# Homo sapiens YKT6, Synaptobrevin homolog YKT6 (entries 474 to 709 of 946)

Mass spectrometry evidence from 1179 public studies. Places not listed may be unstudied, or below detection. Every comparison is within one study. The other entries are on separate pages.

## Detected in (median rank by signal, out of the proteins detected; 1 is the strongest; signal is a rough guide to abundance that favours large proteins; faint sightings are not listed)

A375R cells; rank 2100 of 5600 (1 study)
T cells; rank 1800 of 4200 (6 studies, 940 to 2100)
OVCAR-3 cells; rank 2600 of 8700 (2 studies, 2000 to 3200)
lung tumor; rank 1900 of 4700 (5 studies, 1300 to 2700)
SW48 cells; rank 1600 of 3400 (1 study)
NALM-6 cells; rank 2500 of 8100 (1 study)
adipose tissue mast cells; rank 1500 of 3000 (1 study)
pericytes (Homo sapiens with Human immunodeficiency virus 1 with Severe acute respiratory syndrome coronavirus 2); rank 2300 of 6500 (1 study)
colon organoids; rank 2100 of 5400 (2 studies, 2000 to 2100)
naive pluripotent stem cells; rank 1800 of 4300 (1 study)
podocytes; rank 1400 of 2700 (2 studies, 1100 to 1800)
pheochromocytoma cells; rank 1700 of 3600 (1 study)
LS174T cells; rank 1900 of 4700 (2 studies, 1900 to 2000)
SKOV3-IP1 cells; rank 2200 of 6300 (1 study)
T2 cells; rank 1900 of 4700 (1 study)
temporal lobe; rank 1700 of 3800 (1 study)
stem cell-derived islets; rank 1900 of 4700 (1 study)
KG-1a cells; rank 2200 of 6000 (1 study)
retinal pigment epithelium; rank 2400 of 7100 (1 study)
HGEK-16 gingival keratinocytes (Homo sapiens with Aggregatibacter aphrophilus with Aggregatibacter actinomycetemcomitans); rank 1600 of 3300 (1 study)
embryonic stem cells; rank 2400 of 7200 (5 studies, 1700 to 3900)
jejunal enterocytes; rank 2200 of 6200 (1 study)
monocyte-derived mature dendritic cells; rank 1800 of 3900 (1 study)
gingival crevicular fluid (Homo sapiens with microbial community); rank 1400 of 2500 (1 study)
pancreatic tumor stroma; rank 1300 of 1900 (1 study)
SK-OV-3 cells; rank 2000 of 4800 (3 studies, 970 to 2700)
brown adipocytes; rank 1600 of 3100 (1 study)
intermediate monocytes; rank 1800 of 4100 (1 study)
OCI-Ly1 cells; rank 2600 of 7900 (1 study)
lymphoblastoid cells; rank 1700 of 3600 (2 studies, 1400 to 2100)
MKL-1 cells (Homo sapiens with Merkel cell polyomavirus); rank 1800 of 3900 (1 study)
pancreatic tumor epithelium; rank 1600 of 3200 (1 study)
urothelial tumor cells; rank 1800 of 3700 (1 study)
jejunal enteroids; rank 2400 of 6700 (1 study)
neuroepithelial stem cells; rank 1700 of 3200 (1 study)
nasal mucosa; rank 1800 of 4000 (1 study)
skull; rank 1900 of 4200 (2 studies)
astrocytes (Homo sapiens with Severe acute respiratory syndrome coronavirus 2); rank 2200 of 5600 (1 study)
esophagus; rank 2300 of 5900 (2 studies, 2000 to 2600)
SiHa cells (Homo sapiens with Human papillomavirus type 16); rank 1800 of 3900 (1 study)
KARPAS-45 cells; rank 1700 of 3400 (1 study)
meningioma; rank 1400 of 2100 (1 study)
cardiac organoids; rank 2100 of 5200 (2 studies, 2000 to 2300)
HGEK-16 gingival keratinocytes; rank 1600 of 3100 (1 study)
NCI-H292 cells; rank 2300 of 6000 (1 study)
occipital cortex; rank 1800 of 3800 (1 study)
colon mucosa; rank 2000 of 4600 (2 studies, 1700 to 2300)
skeletal muscle; rank 1700 of 3200 (7 studies, 1100 to 3100)
transplanted colon organoids; rank 2000 of 4700 (1 study)
SeAx cells; rank 1800 of 3500 (1 study)
subcutaneous adipose tissue; rank 1900 of 3900 (3 studies, 1500 to 2400)
AML blasts; rank 2300 of 5800 (2 studies, 1500 to 3000)
pericytes (Homo sapiens with Severe acute respiratory syndrome coronavirus 2); rank 2400 of 6500 (1 study)
jejunal mucosa; rank 2400 of 6400 (1 study)
adipocytes; rank 1800 of 3700 (2 studies, 1700 to 2000)
ES-2 cells; rank 2100 of 4800 (1 study)
astrocytes (Homo sapiens with Human immunodeficiency virus 1 with Severe acute respiratory syndrome coronavirus 2); rank 2300 of 5600 (1 study)
heart left ventricle; rank 2500 of 6800 (2 studies, 2400 to 2600)
PEO1 cells; rank 2400 of 6300 (1 study)
451Lu cells; rank 1900 of 4000 (1 study)
KG-1 cells; rank 2400 of 6000 (1 study)
stem cell-derived cerebral organoids; rank 2300 of 5600 (1 study)
femoral artery; rank 1800 of 3600 (1 study)
iPSC-derived cardiomyocyte differentiation culture; rank 2000 of 4400 (1 study)
bone marrow mesenchymal progenitor cells; rank 1800 of 3500 (1 study)
SET-2 cells; rank 2400 of 5900 (1 study)
middle temporal gyrus; rank 1700 of 3200 (1 study)
monocyte-derived mature dendritic cells (Homo sapiens with Human alphaherpesvirus 1); rank 1900 of 3900 (1 study)
H460 cells; rank 2500 of 6500 (1 study)
ERα-CALUX cells; rank 2100 of 4700 (1 study)
MM.1S cells; rank 2300 of 5600 (8 studies, middle half 1800 to 2700)
JSQ-3 cells; rank 1800 of 3300 (1 study)
HFF-1 cells (Homo sapiens with Monkeypox virus); rank 1700 of 3000 (1 study)
hESC-derived organoids; rank 2600 of 7200 (1 study)
Huh7 xenograft tumor (Homo sapiens with Mus musculus); rank 2100 of 4400 (1 study)
kidney organoids; rank 2000 of 4200 (1 study)
RPTEC/TERT1 cells; rank 2000 of 4000 (1 study)
H1975 cells; rank 1700 of 3000 (1 study)
PL45 cells; rank 1600 of 2500 (1 study)
infrarenal aorta; rank 1500 of 2300 (1 study)
SIG-M5 cells; rank 2400 of 5800 (1 study)
DLD-1 cells; rank 2000 of 4200 (8 studies, middle half 1800 to 2400)
bile duct; rank 2100 of 4600 (1 study)
esophageal epithelium; rank 1600 of 2500 (1 study)
THP-1 macrophages (Homo sapiens with Vaccinia virus); rank 2700 of 7200 (1 study)
NCI-H2030 cells; rank 2400 of 5600 (2 studies, 2300 to 2400)
H226 cells; rank 1800 of 3100 (1 study)
iPS cells; rank 1900 of 3800 (4 studies, 1500 to 2300)
ML-2 cells; rank 2400 of 5800 (1 study)
LM2 cells; rank 2700 of 7400 (1 study)
cortical neurons; rank 1500 of 2200 (1 study)
H441 cells; rank 2800 of 7700 (2 studies, 2200 to 3400)
OVCAR-8 cells; rank 2500 of 6300 (2 studies, 1500 to 3600)
P12-ICHIKAWA cells; rank 1800 of 3300 (1 study)
osteosarcoma cells; rank 2700 of 7100 (1 study)
UT-7 cells; rank 2400 of 5900 (1 study)
HPB-ALL cells; rank 1800 of 3200 (1 study)
H4 neuroglioma cells; rank 1900 of 3500 (1 study)
epidermal keratinocytes; rank 1900 of 3400 (2 studies, 1700 to 2100)
HepAD38 cells; rank 2100 of 4400 (1 study)
thoracic aorta; rank 2600 of 6800 (1 study)
Expi293F cells; rank 1900 of 3400 (1 study)
LOUCY cells; rank 1900 of 3600 (1 study)
pancreatic cancer cell lines; rank 1900 of 3500 (1 study)
PEER cells; rank 1900 of 3400 (1 study)
CCRF-CEM cells; rank 2000 of 3600 (1 study)
liver sinusoidal endothelial cells; rank 2700 of 6800 (1 study)
sensorimotor cortex; rank 1800 of 3200 (1 study)
pancreatic ductal adenocarcinoma xenograft (Homo sapiens with Mus musculus); rank 1700 of 2800 (1 study)
THP-1 cells (Homo sapiens with Mycobacterium marinum); rank 1800 of 3100 (1 study)
parietal cortex; rank 2000 of 3700 (1 study)
cardiac microtissue; rank 1900 of 3300 (1 study)
WM-266-4 cells; rank 1600 of 2500 (1 study)
granulosa cells; rank 2200 of 4600 (3 studies, 2100 to 2700)
SEM cells; rank 3000 of 8100 (1 study)
bone marrow; rank 2000 of 3800 (2 studies, 1200 to 2900)
CD4+CCR6+ T cells; rank 2300 of 5000 (1 study)
epidermis of skin equivalent; rank 2000 of 3700 (1 study)
JHOC-5 cells; rank 2700 of 6900 (2 studies, 2200 to 3300)
ovarian clear cell carcinoma cells; rank 2600 of 6100 (1 study)
chronic lymphocytic leukemia cells; rank 2100 of 4000 (2 studies)
adipose-derived stem cells; rank 1800 of 3100 (1 study)
THP-1 cells (Homo sapiens with Semliki Forest virus); rank 2300 of 4900 (1 study)
BeWo b30 cells; rank 2100 of 4000 (1 study)
ME-1 cells; rank 2500 of 5800 (1 study)
HSB-2 cells; rank 1900 of 3300 (1 study)
CHLA-266 cells; rank 1800 of 2700 (1 study)
left ventricle; rank 2400 of 5000 (5 studies, 2100 to 3200)
colon submucosa/wall; rank 1900 of 3000 (1 study)
CD8+ T cells; rank 1800 of 2900 (1 study)
NIH:OVCAR-3 cells; rank 2400 of 4900 (1 study)
SUIT-2 cells; rank 1700 of 2500 (1 study)
memory T cells; rank 2500 of 5500 (1 study)
SU-DIPGXIII cells; rank 1800 of 2600 (1 study)
urinary bladder; rank 1900 of 3100 (2 studies, 860 to 2900)
Huh-7 Lunet cells; rank 1800 of 2700 (1 study)
MUTZ-3 cells; rank 2200 of 4200 (1 study)
nasal epithelium ALI culture; rank 2300 of 4300 (1 study)
A549 cells (Homo sapiens with Human adenovirus C serotype 5); rank 2600 of 5600 (1 study)
intestinal epithelial cell monolayers; rank 2600 of 5500 (1 study)
HPDE cells; rank 1700 of 2500 (1 study)
honeycomb cyst airway; rank 2100 of 3500 (1 study)
olfactory neuroepithelial cells; rank 1900 of 2900 (1 study)
MEG-01 cells; rank 3000 of 7300 (2 studies, 2400 to 3600)
adrenal gland; rank 2900 of 6900 (2 studies, 2700 to 3200)
ALL-SIL cells; rank 2000 of 3300 (1 study)
myocardium; rank 2700 of 6000 (1 study)
AML cells; rank 2700 of 6000 (3 studies, 1300 to 3600)
nasal epithelium ALI culture (Homo sapiens with Severe acute respiratory syndrome coronavirus 2); rank 2300 of 4300 (1 study)
soleus muscle; rank 2400 of 4700 (2 studies, 1600 to 3200)
sputum; rank 1800 of 2600 (1 study)
OCI-AML5 cells; rank 2700 of 5900 (1 study)
left ventricle myocardium; rank 1800 of 2700 (1 study)
Burkitt lymphoma tumor; rank 2500 of 4900 (1 study)
SQ20B cells; rank 2000 of 3200 (1 study)
olfactory mucosa; rank 2100 of 3300 (1 study)
A2780 cells; rank 3100 of 7300 (3 studies, 2900 to 3100)
ileum; rank 2100 of 3500 (1 study)
monocyte-derived mature dendritic cells (Homo sapiens with Human alphaherpesvirus 2); rank 2200 of 3900 (1 study)
N/TERT-1 keratinocytes; rank 3000 of 6900 (1 study)
HEK293T cells (Homo sapiens with Severe acute respiratory syndrome coronavirus 2); rank 2600 of 5200 (1 study)
HMC3 cells; rank 3200 of 8100 (2 studies, 2800 to 3700)
monocytes; rank 2100 of 3400 (2 studies, 1800 to 2400)
low-density neutrophils; rank 2100 of 3200 (1 study)
cervical squamous cell carcinoma cells; rank 2900 of 6300 (1 study)
OCI-AML2 cells; rank 2600 of 5200 (2 studies, 2600 to 2700)
CD8+ T cell clones; rank 1900 of 2800 (1 study)
medulla oblongata; rank 2000 of 2900 (1 study)
MOLT-16 cells; rank 2100 of 3400 (1 study)
naive T cells; rank 2700 of 5400 (1 study)
regulatory T cells; rank 2000 of 3100 (1 study)
right atrial appendage; rank 2300 of 3900 (1 study)
kidney cortex; rank 2900 of 6200 (1 study)
frontal lobe; rank 2000 of 2900 (1 study)
neuroblastoma cells; rank 2300 of 3800 (1 study)
HEL92.1.7 cells; rank 2800 of 5800 (1 study)
bone marrow plasma cells; rank 2600 of 4900 (2 studies, 2200 to 3000)
CuFi-5 cells; rank 2300 of 3700 (1 study)
prostate tumor orthograft (Homo sapiens with Mus musculus); rank 2100 of 3000 (1 study)
OV231 cells; rank 3200 of 7200 (1 study)
IGROV1 cells; rank 2700 of 5200 (1 study)
SK-MEL-239 cells; rank 2600 of 4700 (1 study)
liver; rank 2600 of 4900 (15 studies, middle half 2300 to 3400)
RS4;11 cells; rank 2900 of 5800 (1 study)
aortic smooth muscle cells; rank 2800 of 5300 (1 study)
DKFZ-BT40 cells; rank 2900 of 5600 (1 study)
hepatocytes; rank 2600 of 4500 (1 study)
KBM-7 cells; rank 3300 of 7500 (1 study)
mature monocyte-derived dendritic cells (Homo sapiens with human herpesvirus 2); rank 2400 of 3800 (1 study)
Ewing sarcoma xenograft tumors (Homo sapiens with Mus musculus); rank 2900 of 5600 (1 study)
left atrium; rank 2800 of 5300 (1 study)
tumor-associated macrophages; rank 2600 of 4700 (2 studies, 1300 to 4000)
urothelial tumoroids; rank 2400 of 3800 (1 study)
TEX cells; rank 3200 of 6800 (1 study)
OVSAHO cells; rank 2800 of 5000 (1 study)
RH36 cells; rank 2600 of 4300 (1 study)
cancer cell lines; rank 3300 of 6900 (2 studies, 2100 to 4500)
tonsil; rank 2800 of 5000 (1 study)
heart; rank 2500 of 4200 (1 study)
hepatic stellate cells; rank 3200 of 6400 (1 study)
induced regulatory T cells; rank 2300 of 3500 (1 study)
paraganglioma; rank 2300 of 3500 (1 study)
activated CD4+ T cells; rank 2300 of 3400 (1 study)
NBL-S cells; rank 2500 of 3900 (1 study)
KURAMOCHI cells; rank 2800 of 5100 (1 study)
enteroids; rank 3200 of 6300 (1 study)
CD34+ bone marrow cells; rank 2600 of 4100 (1 study)
induced hepatocytes; rank 3100 of 5900 (1 study)
pleura; rank 3100 of 5500 (1 study)
colorectal adenoma; rank 3000 of 5200 (2 studies, 2500 to 3400)
right atrium; rank 3000 of 5200 (2 studies, 2800 to 3300)
DKFZ-BT66 cells; rank 3200 of 5700 (1 study)
colon cancer cells; rank 3300 of 6100 (1 study)
kidney tubulointerstitium; rank 3500 of 6800 (1 study)
C-28/I2 cells; rank 2600 of 3800 (1 study)
primary hepatocytes; rank 3200 of 5400 (2 studies, 3100 to 3300)
HSMM-C3 cells; rank 2800 of 4100 (1 study)
craniopharyngioma; rank 3200 of 5300 (1 study)
luminal progenitor cells; rank 3400 of 5800 (1 study)
OPM-2 cells; rank 4000 of 8100 (1 study)
CD4+ T cells; rank 3900 of 7700 (2 studies, 3800 to 4000)
2-cell embryo; rank 3500 of 6100 (1 study)
BEAS-2B cells; rank 3300 of 5100 (2 studies, 1300 to 5300)
CD34+ hematopoietic stem/progenitor cells; rank 3800 of 7000 (1 study)
QBI-293 cells; rank 3900 of 7000 (1 study)
LP-1 cells; rank 4200 of 8100 (1 study)
peripheral blood leukemia cells; rank 3600 of 5600 (3 studies, 2800 to 3700)
germinal vesicle oocytes; rank 3700 of 6000 (1 study)
peripheral blood AML blasts; rank 3600 of 5500 (1 study)
MDA-MB-231-LM2 cells; rank 3700 of 5600 (1 study)
urothelial cells; rank 4400 of 7500 (1 study)
choroid plexus organoids; rank 4100 of 6300 (1 study)
urothelial cells (Homo sapiens with BK polyomavirus); rank 4500 of 7500 (1 study)
renal proximal tubular epithelial cells (Homo sapiens with BK polyomavirus); rank 4600 of 7500 (1 study)
MD55A3 cells; rank 4700 of 7700 (1 study)
D283 Med cells; rank 5300 of 9600 (1 study)